Plasmodium berghei PBANKA_1324400, 60S ribosomal protein L27, putative

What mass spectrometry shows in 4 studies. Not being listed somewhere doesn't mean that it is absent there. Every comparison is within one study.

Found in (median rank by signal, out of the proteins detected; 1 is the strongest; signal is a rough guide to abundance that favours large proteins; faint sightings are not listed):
schizonts	no. 160 of 1800 (1 study)
zygotes	no. 220 of 1200 (1 study)
salivary gland (Anopheles gambiae with Plasmodium berghei)	no. 670 of 3000 (1 study)

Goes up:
Plasmodium berghei infection vs uninfected [salivary glands of adult female Anopheles gambiae mosquitoes]: quantified only in P. berghei infected (n=3)

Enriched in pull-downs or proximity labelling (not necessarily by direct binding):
mCherry-PP1c pull-down vs wild-type control pull-down [anti-RFP pull-downs from Plasmodium berghei ANKA schizonts]: 2.5× (n=5)